Leishmania donovani UBA domain-containing protein (LDBPK_270570)

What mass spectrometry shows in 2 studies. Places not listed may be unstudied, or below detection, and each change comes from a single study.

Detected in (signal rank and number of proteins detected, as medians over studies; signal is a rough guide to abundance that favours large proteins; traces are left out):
axenic amastigotes; rank 1600 of 2500 (1 study)
cultured cells; rank 3400 of 5600 (1 study)

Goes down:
24 h putrescine starvation vs putrescine-supplemented 0 h — Leishmania donovani ornithine decarboxylase deletion (del-odc) promastigotes — 1.4-fold (n=3)
48 h putrescine starvation vs putrescine-supplemented 0 h — Leishmania donovani ornithine decarboxylase deletion (del-odc) promastigotes — 1.7-fold (n=3)
48 h spermidine starvation vs spermidine-supplemented 0 h — Leishmania donovani spermidine synthase deletion (del-spdsyn) promastigotes — 1.4-fold (n=3)